SORL1, Sortilin-related receptor, Homo sapiens (entries 1 to 247 of 494)

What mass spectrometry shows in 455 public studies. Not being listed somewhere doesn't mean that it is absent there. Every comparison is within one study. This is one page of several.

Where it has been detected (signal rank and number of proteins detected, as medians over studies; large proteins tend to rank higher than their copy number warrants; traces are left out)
  HMy2.C1R cells  #350 of 7700 (1 study)
  breast milk  #43 of 78 (1 study)
  low-density neutrophils  #340 of 3200 (1 study)
  OCI-Ly1 cells  #700 of 7900 (1 study)
  Purkinje cells  #470 of 3400 (1 study)
  HBLAK cells  #400 of 2400 (1 study)
  vertebral bone marrow  #270 of 760 (1 study)
  blood neutrophils  #590 of 3500 (10 studies, middle half 490 to 790)
  neutrophils  #560 of 2900 (5 studies, 170 to 1800)
  N/TERT-1 keratinocytes  #920 of 6900 (1 study)
  prefrontal cortex  #1000 of 8500 (1 study)
  cerebrospinal fluid  #400 of 1100 (13 studies, middle half 310 to 540)
  TT cells  #1200 of 8100 (1 study)
  Capan-2 cells  #1000 of 4900 (1 study)
  craniopharyngioma  #940 of 3600 (1 study)
  urine  #720 of 2000 (7 studies, 390 to 1100)
  vitreous humor  #420 of 640 (1 study)
  dentate gyrus  #1200 of 4900 (1 study)
  peripheral blood mononuclear cells  #1400 of 6300 (3 studies, 840 to 4000)
  3D intestinal model  #570 of 1100 (1 study)
  acute myeloid leukemia cells  #1200 of 4300 (1 study)
  intestinal epithelial cell monolayers  #1300 of 5500 (1 study)
  TEX cells  #1500 of 6800 (1 study)
  Ishikawa cells  #1400 of 5400 (2 studies, 1000 to 1700)
  temporal artery  #1200 of 4200 (1 study)
  white matter  #1400 of 5200 (2 studies, 1300 to 1500)
  LS180 cells  #2000 of 11000 (1 study)
  pancreatic neuroendocrine neoplasm  #1600 of 7000 (1 study)
  differentiated neurons  #1100 of 3200 (1 study)
  prostate cancer organoids  #1700 of 7100 (1 study)
  aqueous humor  #770 of 1500 (2 studies, 670 to 870)
  peripheral blood AML blasts  #1500 of 5500 (1 study)
  embryonic stem cells  #1700 of 7100 (6 studies, 840 to 3500)
  iPSC-derived microglia  #1700 of 6700 (2 studies)
  OCI-AML5 cells  #1600 of 5900 (1 study)
  kidney tubulointerstitium  #1700 of 6800 (1 study)
  occipital artery  #1400 of 4200 (1 study)
  kidney cortex  #1700 of 6200 (1 study)
  AsPC-1 cells  #1600 of 5300 (2 studies, 1300 to 1900)
  U937 cells  #1700 of 5800 (5 studies, 1100 to 2300)
  colon organoids  #1600 of 5400 (2 studies, 560 to 2700)
  enteroids  #1800 of 6300 (1 study)
  induced pluripotent stem cells  #2000 of 7500 (16 studies, middle half 1500 to 2300)
  PSN1 cells  #2200 of 8900 (1 study)
  KYSE-270 cells  #2100 of 8300 (1 study)
  MFM223 and MDA-MB-231 cells  #2000 of 6900 (1 study)
  T47D cells  #1600 of 4700 (6 studies, 1200 to 2100)
  peripheral blood leukemia cells  #1800 of 5600 (3 studies, 1800 to 2000)
  PLB-985 cells  #1800 of 5900 (1 study)
  Ramos cells  #1800 of 5500 (4 studies, 1200 to 2100)
  NALM-6 cells  #2300 of 8100 (1 study)
  surgical drain fluid  #1000 of 1700 (1 study)
  vertebra bone marrow  #1900 of 5400 (1 study)
  T cells  #1700 of 4400 (3 studies, 1500 to 2800)
  iPS cells  #1600 of 3800 (4 studies, 930 to 2900)
  pelvis bone marrow  #1900 of 5500 (1 study)
  pelvis  #1900 of 5400 (1 study)
  stem cell-derived cerebral organoids  #1900 of 5600 (1 study)
  BT-20 cells  #2000 of 6000 (2 studies, 1300 to 2700)
  sputum  #1300 of 2600 (1 study)
  UPMM2 cells  #1400 of 3000 (1 study)
  brain  #1900 of 5100 (3 studies, 1800 to 2200)
  neuroepithelial stem cells  #1500 of 3200 (1 study)
  colorectal adenoma  #1900 of 5200 (2 studies, 740 to 3100)
  colon  #1800 of 4600 (4 studies, 980 to 4200)
  hippocampus  #1900 of 4800 (3 studies, 1700 to 2700)
  uterine fluid  #1300 of 2400 (1 study)
  naive T cells  #2000 of 5400 (1 study)
  pancreatic islets  #1900 of 4700 (3 studies, 1100 to 3300)
  MDA-MB-468 cells  #2500 of 8200 (2 studies, 2400 to 2600)
  T-ALL cells  #2400 of 7500 (1 study)
  gingival crevicular fluid (Homo sapiens with microbial community)  #1400 of 2500 (1 study)
  iPSC-derived retinal pigment epithelium  #2500 of 7600 (1 study)
  LS1034 cells  #2500 of 7900 (1 study)
  CD8+ CAR-T cells  #2300 of 6400 (1 study)
  HepG2 cells  #2300 of 6200 (19 studies, middle half 1600 to 3700)
  cerebral cortex  #2100 of 5500 (4 studies, 1800 to 2700)
  memory T cells  #2100 of 5500 (1 study)
  skull  #1900 of 4200 (2 studies, 1400 to 2400)
  colon goblet cells  #2400 of 6800 (1 study)
  colorectal tumor  #2600 of 8000 (2 studies, 2000 to 3300)
  hESC-derived organoids  #2500 of 7200 (1 study)
  UM-UC-3 cells  #1900 of 4100 (2 studies, 650 to 3100)
  kidney tubules  #2100 of 5000 (1 study)
  T2 cells  #2000 of 4700 (1 study)
  HepAD38 cells  #2000 of 4400 (1 study)
  VL-17A cells  #2300 of 6100 (1 study)
  3D bone model  #1700 of 3300 (1 study)
  CD34+ bone marrow cells  #1900 of 4100 (1 study)
  U1 cells (Homo sapiens with Human immunodeficiency virus 1)  #2400 of 6400 (1 study)
  CD4+ T cells  #2700 of 7700 (2 studies, 2200 to 3100)
  SU.86.86 cells  #2700 of 7900 (1 study)
  HL-60 cells  #2300 of 5700 (3 studies, 1200 to 3300)
  NB4 cells  #2100 of 4900 (2 studies, 1100 to 3200)
  CD4+CCR6+ T cells  #2200 of 5000 (1 study)
  monocytes  #1500 of 2300 (1 study)
  vertebra  #2300 of 5700 (1 study)
  COR-L24 cells  #2900 of 8500 (1 study)
  HT-1080 cells  #2800 of 8200 (1 study)
  H9 embryonic stem cells  #2100 of 4600 (1 study)
  AML blasts  #2400 of 5800 (2 studies, 1400 to 3400)
  temporal cortex  #2200 of 4800 (2 studies)
  olfactory bulb  #1800 of 3300 (1 study)
  intestinal organoid monolayers (Homo sapiens with microbial community)  #2500 of 6300 (1 study)
  bronchoalveolar lavage fluid  #1800 of 3300 (2 studies, 1100 to 2500)
  ChiPS4 cells  #2000 of 3900 (1 study)
  CA1 region of hippocampus  #2300 of 5300 (1 study)
  high-grade glioma  #2200 of 4600 (1 study)
  THP-1 macrophages  #2400 of 5500 (3 studies, 1200 to 3700)
  liver metastasis  #2700 of 7000 (1 study)
  peripheral blood leukocytes  #2100 of 4100 (1 study)
  SD-1 cells  #2400 of 5700 (1 study)
  trophectoderm-like cells  #3000 of 8600 (1 study)
  hippocampal graft (Homo sapiens with Mus musculus)  #2800 of 7600 (1 study)
  iPSC-derived cardiomyocytes  #3000 of 8600 (2 studies, 2600 to 3500)
  Burkitt lymphoma tumor  #2300 of 4900 (1 study)
  choroid plexus organoids  #2600 of 6300 (1 study)
  HCT-15 cells  #2600 of 5900 (2 studies, 2400 to 2800)
  entorhinal cortex  #2300 of 4800 (1 study)
  AML cells  #2600 of 6000 (3 studies, 2300 to 3700)
  colorectal cancer organoids  #2700 of 6300 (2 studies, 1800 to 3600)
  D283 Med cells  #3300 of 9600 (1 study)
  ovarian tumor  #2900 of 7300 (3 studies, 2700 to 3300)
  transplanted colon organoids  #2400 of 4700 (1 study)
  nasal mucosa  #2200 of 4000 (1 study)
  HPAC cells  #2700 of 6100 (1 study)
  MDA-MB-231 cells  #3200 of 8200 (4 studies, 1500 to 6000)
  UPMM3 cells  #2000 of 3200 (1 study)
  SK-BR-3 cells  #2700 of 5700 (2 studies, 2000 to 3300)
  SK-N-BE(2) cells (Homo sapiens with Human alphaherpesvirus 3)  #2700 of 5600 (1 study)
  HaCaT cells  #3300 of 8400 (3 studies, 3200 to 3400)
  brainstem  #2300 of 4000 (1 study)
  H1299 cells  #3100 of 7500 (2 studies, 1500 to 4700)
  pancreatic tumor  #3300 of 8200 (2 studies, 2700 to 3800)
  perirhinal cortex  #2500 of 4900 (1 study)
  cerebellum  #2200 of 3800 (3 studies, 2100 to 2400)
  lung  #3600 of 9800 (2 studies, 1600 to 5600)
  colon mucosa  #2600 of 4900 (1 study)
  retinal pigment epithelium  #3100 of 7100 (1 study)
  iPSC-derived midbrain progenitor cells  #3000 of 6700 (1 study)
  iPSC-derived neuronal cells  #3200 of 7600 (1 study)
  medulla oblongata  #2000 of 2900 (1 study)
  foreskin fibroblasts  #3600 of 9000 (1 study)
  SW620 cells  #3100 of 6800 (3 studies, 2300 to 3800)
  SK-N-BE(2) cells  #3100 of 6600 (2 studies, 1900 to 4300)
  prostate cancer cells  #3500 of 8400 (2 studies, 1200 to 5700)
  lentoid bodies  #3500 of 8700 (1 study)
  patient-derived tumoroids  #3100 of 6600 (1 study)
  C3A cells  #2200 of 3400 (1 study)
  iPSC-derived neural cells  #3500 of 8300 (1 study)
  thyroid gland  #2400 of 4000 (1 study)
  Kasumi-1 cells  #2800 of 5200 (2 studies, 2600 to 3000)
  pancreas  #3000 of 6200 (3 studies)
  iPSC-derived cardioids  #2600 of 4600 (1 study)
  colon cancer cells  #3000 of 6100 (1 study)
  substantia nigra  #2700 of 5000 (2 studies, 2600 to 2800)
  VCaP cells  #3300 of 7100 (1 study)
  frontal cortex  #2500 of 4100 (3 studies, 2500 to 4400)
  hepatocytes  #2800 of 5200 (2 studies, 2400 to 3200)
  NCI-H660 cells  #3800 of 9500 (1 study)
  SKOV3-IP1 cells  #3100 of 6300 (1 study)
  EBC-1 cells  #3300 of 7100 (1 study)
  OVCAR-3 cells  #3700 of 8700 (2 studies, 3200 to 4200)
  breast tumor  #2800 of 4900 (3 studies, 2200 to 3700)
  Huh7 cells  #4000 of 9800 (3 studies, 3500 to 5000)
  HCT116 cells  #3400 of 7000 (12 studies, middle half 3000 to 4000)
  HT-29 cells  #3700 of 8300 (4 studies, 1600 to 4700)
  EGI-1 cells  #3100 of 5800 (1 study)
  pluripotent stem cells  #3100 of 5600 (1 study)
  KCNR cells  #3800 of 8700 (1 study)
  SW480 and SW620 cells  #2500 of 3700 (1 study)
  HEK293 cells  #3900 of 8800 (4 studies, 1900 to 5000)
  CD4+ CAR-T cells  #3000 of 5100 (1 study)
  CD34+ hematopoietic stem/progenitor cells  #3500 of 7000 (1 study)
  DLD-1 cells  #4000 of 8900 (3 studies, 1900 to 6200)
  jejunal enteroids  #3400 of 6700 (1 study)
  451Lu cells  #2600 of 4000 (1 study)
  premotor cortex  #2600 of 3700 (1 study)
  cortical organoids  #3100 of 5500 (2 studies, 2900 to 3300)
  cultured cancer cells  #3900 of 8300 (1 study)
  LGG275 astrocytoma cells  #3100 of 5300 (1 study)
  esophagus  #3300 of 6000 (1 study)
  SH-SY5Y cells  #4000 of 9000 (6 studies, 3200 to 6200)
  keratinocytes  #2800 of 4500 (2 studies, 2700 to 3000)
  SK-MEL-28 cells  #4400 of 11000 (1 study)
  embryoid bodies  #3700 of 7200 (1 study)
  tumor  #3400 of 6200 (1 study)
  liver  #3200 of 5300 (5 studies, 1600 to 4500)
  A549 cells (Homo sapiens with Influenza A virus)  #4000 of 8600 (1 study)
  endometrium  #2700 of 4000 (1 study)
  liver spheroids  #3300 of 5900 (1 study)
  A549 cells  #4200 of 9300 (3 studies, 1500 to 6000)
  iPSC-derived neurons  #3500 of 6300 (2 studies, 2200 to 4800)
  LP-1 cells  #4000 of 8100 (1 study)
  iPSC-derived cardiomyocyte differentiation culture  #2900 of 4400 (1 study)
  ovarian carcinoma  #3000 of 4400 (1 study)
  bladder cancer cell lines  #3100 of 4900 (1 study)
  PC-3 cells  #3900 of 7500 (5 studies, 760 to 4900)
  SUM159PT cells  #3400 of 5600 (1 study)
  SW1463 cells  #4200 of 8600 (1 study)
  LNCaP cells  #3600 of 6400 (2 studies, 1100 to 6200)
  kidney  #3600 of 6400 (1 study)
  H441 cells  #4000 of 7700 (2 studies, 3500 to 4500)
  HaCaT cells (Homo sapiens with Human alphaherpesvirus 1)  #3500 of 5800 (1 study)
  MOLT-4 cells  #3200 of 5000 (1 study)
  EOL-1 cells  #3600 of 5900 (1 study)
  bile duct  #3200 of 4600 (1 study)
  NT2-D1 cells  #3300 of 5000 (1 study)
  differentiated neural progenitor cells  #3600 of 5900 (1 study)
  PANC-1 cells  #4300 of 8400 (3 studies, 3500 to 5000)
  ME-1 cells  #3600 of 5800 (1 study)
  SW480 cells  #4200 of 7900 (5 studies, 1800 to 5600)
  iPSC-derived cardiac cells  #3900 of 6800 (1 study)
  BT-549 cells  #4000 of 7000 (1 study)
  Jurkat cells  #4200 of 7600 (6 studies, 690 to 5800)
  leukemic stem/progenitor cells  #4300 of 7800 (1 study)
  iPSC-derived macrophages  #4600 of 9100 (1 study)
  cerebral organoids  #3900 of 6600 (2 studies, 2800 to 5000)
  exocrine pancreas parenchyma  #3700 of 5900 (1 study)
  melanoma  #4200 of 7300 (1 study)
  MCF7 and T47D cells  #4200 of 7400 (1 study)
  MCF-7 cells  #4400 of 7800 (7 studies, 2000 to 5200)
  Merkel cell carcinoma xenograft tumor (Homo sapiens with Mus musculus)  #5100 of 11000 (1 study)
  KG-1a cells  #3800 of 6000 (1 study)
  pleura  #3700 of 5500 (1 study)
  KBM-7 cells  #4300 of 7500 (1 study)
  medulloblastoma  #4600 of 8200 (1 study)
  MM1 cells  #3900 of 5900 (1 study)
  medulloblastoma tumor  #4600 of 8300 (1 study)
  OCI-AML3 cells  #4000 of 6000 (1 study)
  Flp-In 293 cells  #4500 of 7700 (1 study)
  1321N1 cells  #5300 of 11000 (1 study)
  cultured breast cell line  #4300 of 6900 (1 study)
  BE(2)-C cells  #4500 of 7400 (1 study)
  bone marrow plasma cells  #4000 of 5900 (1 study)
  Flp-In T-REx 293 cells  #4800 of 8300 (1 study)
  GP2d cells  #4200 of 6200 (1 study)
  MCF10A cells  #4300 of 6500 (2 studies, 3500 to 5100)
  THP-1 cells  #4200 of 6100 (4 studies, 3200 to 4300)
  T-REx-293 cells  #5000 of 8900 (1 study)
  glioblastoma cells  #4500 of 7200 (3 studies, 2800 to 5800)
  neural stem cells  #4900 of 8400 (2 studies, 4600 to 5300)
  urothelial cells  #4700 of 7500 (1 study)
  mobilized peripheral blood CD34+ cells  #4900 of 8300 (1 study)
  RKO cells  #4600 of 7000 (1 study)
  NB1 cells  #5000 of 8300 (2 studies, 4400 to 5600)
  urothelial cells (Homo sapiens with BK polyomavirus)  #4800 of 7500 (1 study)